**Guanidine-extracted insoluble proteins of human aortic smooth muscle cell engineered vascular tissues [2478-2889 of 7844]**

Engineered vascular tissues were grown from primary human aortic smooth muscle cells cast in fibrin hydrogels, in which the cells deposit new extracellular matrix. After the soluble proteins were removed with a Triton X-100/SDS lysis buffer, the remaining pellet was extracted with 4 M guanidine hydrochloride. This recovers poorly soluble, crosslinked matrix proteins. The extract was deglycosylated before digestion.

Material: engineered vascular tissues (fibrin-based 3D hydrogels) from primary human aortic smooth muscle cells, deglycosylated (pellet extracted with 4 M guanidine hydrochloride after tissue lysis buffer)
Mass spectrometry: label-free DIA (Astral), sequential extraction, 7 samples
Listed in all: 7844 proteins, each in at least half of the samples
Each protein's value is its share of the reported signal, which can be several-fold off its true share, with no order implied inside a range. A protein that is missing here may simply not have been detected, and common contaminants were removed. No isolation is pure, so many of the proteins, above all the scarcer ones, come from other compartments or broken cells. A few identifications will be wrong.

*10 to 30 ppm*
AAMDC (Mth938 domain-containing protein)
AASDHPPT (L-aminoadipate-semialdehyde dehydrogenase-phosphopantetheinyl transferase)
AASS (Alpha-aminoadipic semialdehyde synthase, mitochondrial)
ABCB6 (ATP-binding cassette sub-family B member 6)
ABLIM3 (Actin-binding LIM protein 3)
ABR (Active breakpoint cluster region-related protein)
ACAP2 (Arf-GAP with coiled-coil, ANK repeat and PH domain-containing protein 2)
ACSS3 (Acyl-CoA synthetase short-chain family member 3, mitochondrial)
ACTR10 (Actin-related protein 10)
AFG2A (ATPase family gene 2 protein homolog A)
AGL (Glycogen debranching enzyme)
AIRIM (AFG2-interacting ribosome maturation factor)
AK2 (Adenylate kinase 2, mitochondrial)
AKAP9 (A-kinase anchor protein 9)
ALDH1A1 (Aldehyde dehydrogenase 1A1)
ALG2 (Alpha-1,3/1,6-mannosyltransferase ALG2)
ALKBH5 (RNA demethylase ALKBH5)
ANXA3 (Annexin A3)
AP3M2 (AP-3 complex subunit mu-2)
APCDD1L (Protein APCDD1-like)
APOBEC3F (DNA dC->dU-editing enzyme APOBEC-3F)
ARAP3 (Arf-GAP with Rho-GAP domain, ANK repeat and PH domain-containing protein 3)
ARF5 (ADP-ribosylation factor 5)
ARG1 (Arginase-1)
ARHGEF40 (Rho guanine nucleotide exchange factor 40)
ARHGEF7 (Rho guanine nucleotide exchange factor 7)
ARID1A (AT-rich interactive domain-containing protein 1A)
ASH2L (Set1/Ash2 histone methyltransferase complex subunit ASH2)
ASPSCR1 (Tether containing UBX domain for GLUT4)
ATF1 (Cyclic AMP-dependent transcription factor ATF-1)
ATM (Serine-protein kinase ATM)
ATP6V1D (V-type proton ATPase subunit D)
ATP9A (Probable phospholipid-transporting ATPase IIA)
ATRX (Transcriptional regulator ATRX)
AUP1 (Lipid droplet-regulating VLDL assembly factor AUP1)
AVEN (Cell death regulator Aven)
B3GAT3 (Galactosylgalactosylxylosylprotein 3-beta-glucuronosyltransferase 3)
BCAT2 (Branched-chain-amino-acid aminotransferase, mitochondrial)
BOLA2 (BolA-like protein 2)
BROX (BRO1 domain-containing protein BROX)
BTF3L4 (Transcription factor BTF3 homolog 4)
BUD23 (18S rRNA (guanine-N(7))-methyltransferase)
C1QB (Complement C1q subcomponent subunit B)
C6orf120 (UPF0669 protein C6orf120)
C8orf33 (UPF0488 protein C8orf33)
CAMK2G (Calcium/calmodulin-dependent protein kinase type II subunit gamma)
CAPN5 (Calpain-5)
CAPRIN1 (Caprin-1)
CASP7 (Caspase-7)
CAVIN2 (Caveolae-associated protein 2)
CC2D1B (Coiled-coil and C2 domain-containing protein 1B)
CCDC71L (Coiled-coil domain-containing protein 71L)
CCZ1B/CCZ1 (Vacuolar fusion protein CCZ1 homolog B)
CD109 (CD109 antigen)
CD59 (CD59 glycoprotein)
CD63 (CD63 antigen)
CDC34 (Ubiquitin-conjugating enzyme E2 R1)
CEBPZ (CCAAT/enhancer-binding protein zeta)
CENPB (Major centromere autoantigen B)
CERT1 (Ceramide transfer protein)
CHCHD6 (MICOS complex subunit MIC25)
CHPF2 (Chondroitin sulfate glucuronyltransferase)
CHSY1 (Chondroitin sulfate synthase 1)
CIAPIN1 (Anamorsin)
CISD1 (CDGSH iron-sulfur domain-containing protein 1)
CISD3 (CDGSH iron-sulfur domain-containing protein 3, mitochondrial)
CKAP5 (Cytoskeleton-associated protein 5)
CLPP (ATP-dependent Clp protease proteolytic subunit, mitochondrial)
CMBL (Carboxymethylenebutenolidase homolog)
CNOT1 (CCR4-NOT transcription complex subunit 1)
COG6 (Conserved oligomeric Golgi complex subunit 6)
COL22A1 (Collagen alpha-1(XXII) chain)
COL5A3 (Collagen alpha-3(V) chain)
COMMD3 (COMM domain-containing protein 3)
COPS3 (COP9 signalosome complex subunit 3)
COQ6 (Ubiquinone biosynthesis monooxygenase COQ6, mitochondrial)
COX6C (Cytochrome c oxidase subunit 6C)
COX7A1 (Cytochrome c oxidase subunit 7A1, mitochondrial)
CPD (Carboxypeptidase D)
CTBP2 (C-terminal-binding protein 2)
CTNNB1 (Catenin beta-1)
CUL1 (Cullin-1)
CUL4A (Cullin-4A)
CUL7 (Cullin-7)
CYC1 (Cytochrome c1, heme protein, mitochondrial)
DCTN3 (Dynactin subunit 3)
DCTN5 (Dynactin subunit 5)
DCTN6 (Dynactin subunit 6)
DDT (D-dopachrome decarboxylase)
DDX31 (ATP-dependent DNA helicase DDX31)
DENR (Density-regulated protein)
DERL2 (Derlin-2)
DGLUCY (D-glutamate cyclase, mitochondrial)
DHX29 (ATP-dependent RNA helicase DHX29)
DIABLO (Diablo IAP-binding mitochondrial protein)
DIP2B (Disco-interacting protein 2 homolog B)
DNASE2 (Deoxyribonuclease-2-alpha)
DNMBP (Dynamin-binding protein)
DPP7 (Dipeptidyl peptidase 2)
DST (Dystonin)
DTX3L (E3 ubiquitin-protein ligase DTX3L)
DUT (Deoxyuridine 5'-triphosphate nucleotidohydrolase, mitochondrial)
DYNLT3 (Dynein light chain Tctex-type 3)
EBP (3-beta-hydroxysteroid-Delta(8),Delta(7)-isomerase)
ECH1 (Delta(3,5)-Delta(2,4)-dienoyl-CoA isomerase, mitochondrial)
ECPAS (Proteasome adapter and scaffold protein ECM29)
EEFSEC (Selenocysteine-specific elongation factor)
EGLN1 (Egl nine homolog 1)
EIF2D (Eukaryotic translation initiation factor 2D)
EIF4B (Eukaryotic translation initiation factor 4B)
EML2 (Echinoderm microtubule-associated protein-like 2)
EPB41L1 (Band 4.1-like protein 1)
EPHA2 (Ephrin type-A receptor 2)
EPHB2 (Ephrin type-B receptor 2)
EPS8L2 (Epidermal growth factor receptor kinase substrate 8-like protein 2)
ERCC3 (General transcription and DNA repair factor IIH helicase/translocase subunit XPB)
ERI3 (ERI1 exoribonuclease 3)
ERMP1 (Endoplasmic reticulum metallopeptidase 1)
ETFDH (Electron transfer flavoprotein-ubiquinone oxidoreductase, mitochondrial)
EXOSC2 (Exosome complex component RRP4)
EXOSC4 (Exosome complex component RRP41)
EXOSC6 (Exosome complex component MTR3)
FADS1 (Acyl-CoA (8-3)-desaturase)
FAM114A1 (Protein NOXP20)
FAM180A (Protein FAM180A)
FAM83H (Protein FAM83H)
FBLIM1 (Filamin-binding LIM protein 1)
FBXO22 (F-box only protein 22)
FOCAD (Focadhesin)
FOXK1 (Forkhead box protein K1)
FUCA2 (Plasma alpha-L-fucosidase)
GAK (Cyclin-G-associated kinase)
GALNT5 (Polypeptide N-acetylgalactosaminyltransferase 5)
GALNT7 (N-acetylgalactosaminyltransferase 7)
GATD3 (Glutamine amidotransferase-like class 1 domain-containing protein 3, mitochondrial)
GGT5 (Glutathione hydrolase 5 proenzyme)
GOLPH3 (Golgi phosphoprotein 3)
GPAA1 (GPI-anchor transamidase component GPAA1)
GPKOW (G-patch domain and KOW motifs-containing protein)
GRIPAP1 (GRIP1-associated protein 1)
GTF3C1 (General transcription factor 3C polypeptide 1)
GYG1 (Glycogenin-1)
HABP4 (Intracellular hyaluronan-binding protein 4)
HARS2 (Histidine--tRNA ligase, mitochondrial)
HGSNAT (Heparan-alpha-glucosaminide N-acetyltransferase)
HMGCS1 (Hydroxymethylglutaryl-CoA synthase, cytoplasmic)
HOMER3 (Homer protein homolog 3)
HOOK3 (Protein Hook homolog 3)
HRG (Histidine-rich glycoprotein)
HSPA14 (Heat shock 70 kDa protein 14)
HTRA3 (Serine protease HTRA3)
ICAM1 (Intercellular adhesion molecule 1)
IDI1 (Isopentenyl-diphosphate Delta-isomerase 1)
IFIT5 (Interferon-induced protein with tetratricopeptide repeats 5)
IFITM3 (Interferon-induced transmembrane protein 3)
IFT27 (Intraflagellar transport protein 27 homolog)
IGFBP4 (Insulin-like growth factor-binding protein 4)
IGFBP5 (Insulin-like growth factor-binding protein 5)
INHBA (Inhibin beta A chain)
INPP1 (Inositol polyphosphate 1-phosphatase)
INPP4B (Inositol polyphosphate 4-phosphatase type II)
INTS5 (Integrator complex subunit 5)
IPO9 (Importin-9)
ITCH (E3 ubiquitin-protein ligase Itchy homolog)
ITPA (Inosine triphosphate pyrophosphatase)
ITSN2 (Intersectin-2)
JAK1 (Tyrosine-protein kinase JAK1)
KDELR3 (ER lumen protein-retaining receptor 3)
KIAA1217 (Sickle tail protein homolog)
KIF1B (Kinesin-like protein KIF1B)
KIF3B (Kinesin-like protein KIF3B)
KLHL22 (Kelch-like protein 22)
KPNA1 (Importin subunit alpha-5)
L3HYPDH (Trans-3-hydroxy-L-proline dehydratase)
LAMA2 (Laminin subunit alpha-2)
LARP4B (La-related protein 4B)
LARS2 (Leucine--tRNA ligase, mitochondrial)
LCMT1 (Leucine carboxyl methyltransferase 1)
LGALS8 (Galectin-8)
LIG3 (DNA ligase 3)
LIMS3/LIMS4 (LIM and senescent cell antigen-like-containing domain protein 3)
LPCAT2 (Lysophosphatidylcholine acyltransferase 2)
LRCH1 (Leucine-rich repeat and calponin homology domain-containing protein 1)
LRIG1 (Leucine-rich repeats and immunoglobulin-like domains protein 1)
LRRC32 (Transforming growth factor beta activator LRRC32)
LRRC8A (Volume-regulated anion channel subunit LRRC8A)
LSG1 (Large subunit GTPase 1 homolog)
MACROD1 (ADP-ribose glycohydrolase MACROD1)
MAN1A1 (Mannosyl-oligosaccharide 1,2-alpha-mannosidase IA)
MAP2K4 (Dual specificity mitogen-activated protein kinase kinase 4)
MAP4K5 (Mitogen-activated protein kinase kinase kinase kinase 5)
MCCC2 (Methylcrotonoyl-CoA carboxylase beta chain, mitochondrial)
MCU (Calcium uniporter protein, mitochondrial)
MDH1 (Malate dehydrogenase, cytoplasmic)
MECR (Enoyl-[acyl-carrier-protein] reductase, mitochondrial)
MFAP4 (Microfibril-associated glycoprotein 4)
MGAT2 (Alpha-1,6-mannosyl-glycoprotein 2-beta-N-acetylglucosaminyltransferase)
MOCS1 (Molybdenum cofactor biosynthesis protein 1)
MPST (3-mercaptopyruvate sulfurtransferase)
MRI1 (Methylthioribose-1-phosphate isomerase)
MROH1 (Maestro heat-like repeat-containing protein family member 1)
MRPL43 (Large ribosomal subunit protein mL43)
MRPL48 (Large ribosomal subunit protein mL48)
MRPL53 (Large ribosomal subunit protein mL53)
MRPS17 (Small ribosomal subunit protein uS17m)
MRPS21 (Small ribosomal subunit protein bS21m)
MT-ND5 (NADH-ubiquinone oxidoreductase chain 5)
MTHFD2 (Bifunctional methylenetetrahydrofolate dehydrogenase/cyclohydrolase, mitochondrial)
MTIF2 (Translation initiation factor IF-2, mitochondrial)
MTMR9 (Myotubularin-related protein 9)
MYD88 (Myeloid differentiation primary response protein MyD88)
NAGA (Alpha-N-acetylgalactosaminidase)
NAT14 (Probable N-acetyltransferase 14)
NCBP2 (Nuclear cap-binding protein subunit 2)
NCBP3 (Nuclear cap-binding protein subunit 3)
NCOR2 (Nuclear receptor corepressor 2)
NDUFAB1 (Acyl carrier protein, mitochondrial)
NDUFC2 (NADH dehydrogenase [ubiquinone] 1 subunit C2)
NDUFS5 (NADH dehydrogenase [ubiquinone] iron-sulfur protein 5)
NEU1 (Sialidase-1)
NKRF (NF-kappa-B-repressing factor)
NKTR (NK-tumor recognition protein)
NME4 (Nucleoside diphosphate kinase, mitochondrial)
NMI (N-myc-interactor)
NOB1 (RNA-binding protein NOB1)
NOLC1 (Nucleolar and coiled-body phosphoprotein 1)
NOP16 (Nucleolar protein 16)
NRP2 (Neuropilin-2)
NT5C2 (Cytosolic purine 5'-nucleotidase)
NUDCD1 (NudC domain-containing protein 1)
NUFIP2 (FMR1-interacting protein NUFIP2)
NUP188 (Nucleoporin NUP188)
NUP58 (Nucleoporin p58/p45)
OAS2 (2'-5'-oligoadenylate synthase 2)
OS9 (Protein OS-9)
OSBPL3 (Oxysterol-binding protein-related protein 3)
OSBPL9 (Oxysterol-binding protein-related protein 9)
OSGEP (tRNA N6-adenosine threonylcarbamoyltransferase)
OVCA2 (Esterase OVCA2)
OXSM (3-oxoacyl-[acyl-carrier-protein] synthase, mitochondrial)
OXSR1 (Serine/threonine-protein kinase OSR1)
PALS1 (Protein PALS1)
PARP9 (Protein mono-ADP-ribosyltransferase PARP9)
PBDC1 (Protein PBDC1)
PDCL3 (Phosducin-like protein 3)
PDS5B (Sister chromatid cohesion protein PDS5 homolog B)
PDXP (Chronophin)
PEBP1 (Phosphatidylethanolamine-binding protein 1)
PELP1 (Proline-, glutamic acid- and leucine-rich protein 1)
PFDN1 (Prefoldin subunit 1)
PFKFB2 (6-phosphofructo-2-kinase/fructose-2,6-bisphosphatase 2)
PGRMC1 (Membrane-associated progesterone receptor component 1)
PHLDA1 (Pleckstrin homology-like domain family A member 1)
PID1 (PTB-containing, cubilin and LRP1-interacting protein)
PIGS (GPI-anchor transamidase component PIGS)
PLAC9 (Placenta-specific protein 9)
PLEKHO2 (Pleckstrin homology domain-containing family O member 2)
PLPP3 (Phospholipid phosphatase 3)
PLSCR4 (Phospholipid scramblase 4)
PON2 (Serum paraoxonase/arylesterase 2)
POP4 (Ribonuclease P protein subunit p29)
PPCS (Phosphopantothenate--cysteine ligase)
PPID (Peptidyl-prolyl cis-trans isomerase D)
PPIE (Peptidyl-prolyl cis-trans isomerase E)
PPIF (Peptidyl-prolyl cis-trans isomerase F, mitochondrial)
PPIL4 (Peptidyl-prolyl cis-trans isomerase-like 4)
PPIP5K2 (Inositol hexakisphosphate and diphosphoinositol-pentakisphosphate kinase 2)
PPM1B (Protein phosphatase 1B)
PPOX (Protoporphyrinogen oxidase)
PPP1R9B (Neurabin-2)
PPP5C (Serine/threonine-protein phosphatase 5)
PPWD1 (Peptidylprolyl isomerase domain and WD repeat-containing protein 1)
PRMT5 (Protein arginine N-methyltransferase 5)
PSMA3 (Proteasome subunit alpha type-3)
PTCD3 (Small ribosomal subunit protein mS39)
PTGS2 (Prostaglandin G/H synthase 2)
PTK2 (Focal adhesion kinase 1)
PTPN9 (Tyrosine-protein phosphatase non-receptor type 9)
PTPRK (Receptor-type tyrosine-protein phosphatase kappa)
QNG1 (Queuosine 5'-phosphate N-glycosylase/hydrolase)
QPCTL (Glutaminyl-peptide cyclotransferase-like protein)
QTRT1 (Queuine tRNA-ribosyltransferase catalytic subunit 1)
RAB3GAP1 (Rab3 GTPase-activating protein catalytic subunit)
RAB3GAP2 (Rab3 GTPase-activating protein non-catalytic subunit)
RAB4A (Ras-related protein Rab-4A)
RAB4B (Ras-related protein Rab-4B)
RAD23B (UV excision repair protein RAD23 homolog B)
RAF1 (RAF proto-oncogene serine/threonine-protein kinase)
RALB (Ras-related protein Ral-B)
RAVER1 (Ribonucleoprotein PTB-binding 1)
RBM4 (RNA-binding protein 4)
RBM7 (RNA-binding protein 7)
REEP5 (Receptor expression-enhancing protein 5)
RER1 (Protein RER1)
REXO4 (RNA exonuclease 4)
RFC5 (Replication factor C subunit 5)
RFTN1 (Raftlin)
RIC8A (Chaperone Ric-8A)
RIPK1 (Receptor-interacting serine/threonine-protein kinase 1)
RMND1 (Required for meiotic nuclear division protein 1 homolog)
RNF20 (E3 ubiquitin-protein ligase BRE1A)
RPL39/RPL39P5 (Large ribosomal subunit protein eL39)
RPP38 (Ribonuclease P protein subunit p38)
RRAS2 (Ras-related protein R-Ras2)
RRP8 (Ribosomal RNA-processing protein 8)
RUFY2 (RUN and FYVE domain-containing protein 2)
RUSF1 (RUS family member 1)
SAR1B (Small COPII coat GTPase SAR1B)
SARS2 (Serine--tRNA ligase, mitochondrial)
SCRIB (Protein scribble homolog)
SDF2L1 (Stromal cell-derived factor 2-like protein 1)
SELENOH (Selenoprotein H)
SETD2 (Histone-lysine N-methyltransferase SETD2)
SH3GLB1 (Endophilin-B1)
SH3KBP1 (SH3 domain-containing kinase-binding protein 1)
SHC1 (SHC-transforming protein 1)
SHFL (Shiftless antiviral inhibitor of ribosomal frameshifting protein)
SIDT2 (SID1 transmembrane family member 2)
SIN3A (Paired amphipathic helix protein Sin3a)
SIPA1L1 (Signal-induced proliferation-associated 1-like protein 1)
SKP1 (S-phase kinase-associated protein 1)
SLC1A5 (Neutral amino acid transporter B(0))
SLC2A1 (Solute carrier family 2, facilitated glucose transporter member 1)
SMAD5 (Mothers against decapentaplegic homolog 5)
SMARCA2 (SWI/SNF-related matrix-associated actin-dependent regulator of chromatin subfamily A member 2)
SMARCD3 (SWI/SNF-related matrix-associated actin-dependent regulator of chromatin subfamily D member 3)
SMN1 (Survival motor neuron protein)
SNED1 (Sushi, nidogen and EGF-like domain-containing protein 1)
SNRPC (U1 small nuclear ribonucleoprotein C)
SNX27 (Sorting nexin-27)
SOD2 (Superoxide dismutase [Mn], mitochondrial)
SOD3 (Extracellular superoxide dismutase [Cu-Zn])
SPART (Spartin)
SPOCK1 (Testican-1)
SPR (Sepiapterin reductase)
SPRYD7 (SPRY domain-containing protein 7)
SRBD1 (S1 RNA-binding domain-containing protein 1)
SRPK1 (SRSF protein kinase 1)
STING1 (Stimulator of interferon genes protein)
STK10 (Serine/threonine-protein kinase 10)
STK3 (Serine/threonine-protein kinase 3)
STRN (Striatin)
STRN4 (Striatin-4)
SUDS3 (Sin3 histone deacetylase corepressor complex component SDS3)
SUMO1 (Small ubiquitin-related modifier 1)
SUPT5H (Transcription elongation factor SPT5)
SYNE3 (Nesprin-3)
TACO1 (Translational activator of cytochrome c oxidase 1)
TAOK3 (Serine/threonine-protein kinase TAO3)
TARS2 (Threonine--tRNA ligase, mitochondrial)
TBC1D17 (TBC1 domain family member 17)
TBC1D9B (TBC1 domain family member 9B)
TBCE (Tubulin-specific chaperone E)
TBCEL (Tubulin-specific chaperone cofactor E-like protein)
TBK1 (Serine/threonine-protein kinase TBK1)
TBL3 (Transducin beta-like protein 3)
TEP1 (Telomerase protein component 1)
TEX10 (Testis-expressed protein 10)
TEX264 (Testis-expressed protein 264)
TFG (Protein TFG)
TFIP11 (Tuftelin-interacting protein 11)
THAP11 (THAP domain-containing protein 11)
THOC3 (THO complex subunit 3)
TIMM50 (Mitochondrial import inner membrane translocase subunit TIM50)
TIMP2 (Metalloproteinase inhibitor 2)
TMEM126A (Transmembrane protein 126A)
TMEM87A (Transmembrane protein 87A)
TMX1 (Thioredoxin-related transmembrane protein 1)
TMX2 (Thioredoxin-related transmembrane protein 2)
TMX4 (Thioredoxin-related transmembrane protein 4)
TOR4A (Torsin-4A)
TPRG1L (Tumor protein p63-regulated gene 1-like protein)
TRAM1 (Translocating chain-associated membrane protein 1)
TRAPPC13 (Trafficking protein particle complex subunit 13)
TRAPPC3 (Trafficking protein particle complex subunit 3)
TRIM32 (E3 ubiquitin-protein ligase TRIM32)
TRIM56 (E3 ubiquitin-protein ligase TRIM56)
TRIP11 (Thyroid receptor-interacting protein 11)
TRIP6 (Thyroid receptor-interacting protein 6)
TRPS1 (Zinc finger transcription factor Trps1)
TXNDC12 (Thioredoxin domain-containing protein 12)
UBA7 (Ubiquitin-like modifier-activating enzyme 7)
UBE3A (Ubiquitin-protein ligase E3A)
UBE3C (Ubiquitin-protein ligase E3C)
UBE4A (Ubiquitin conjugation factor E4 A)
UBR1 (E3 ubiquitin-protein ligase UBR1)
UBR5 (E3 ubiquitin-protein ligase UBR5)
URB2 (Unhealthy ribosome biogenesis protein 2 homolog)
USP15 (Ubiquitin carboxyl-terminal hydrolase 15)
UTP14A (U3 small nucleolar RNA-associated protein 14 homolog A)
VCPIP1 (Deubiquitinating protein VCPIP1)
VPS26C (Vacuolar protein sorting-associated protein 26C)
VPS36 (Vacuolar protein-sorting-associated protein 36)
VPS52 (Vacuolar protein sorting-associated protein 52 homolog)
VRK2 (Serine/threonine-protein kinase VRK2)
VWA5A (von Willebrand factor A domain-containing protein 5A)
VWA8 (von Willebrand factor A domain-containing protein 8)
WDR33 (pre-mRNA 3' end processing protein WDR33)
WIPF1 (WAS/WASL-interacting protein family member 1)
WIPI2 (WD repeat domain phosphoinositide-interacting protein 2)
WRNIP1 (ATPase WRNIP1)
XPO7 (Exportin-7)
XRCC1 (DNA repair protein XRCC1)
YARS2 (Tyrosine--tRNA ligase, mitochondrial)
YY1 (Transcriptional repressor protein YY1)
ZC3H11A (Zinc finger CCCH domain-containing protein 11A)
ZC3H14 (Zinc finger CCCH domain-containing protein 14)
ZC3H15 (Zinc finger CCCH domain-containing protein 15)
ZC3H18 (Zinc finger CCCH domain-containing protein 18)
ZC3H4 (Zinc finger CCCH domain-containing protein 4)
ZMYND8 (MYND-type zinc finger-containing chromatin reader ZMYND8)
ZNF622 (Cytoplasmic 60S subunit biogenesis factor ZNF622)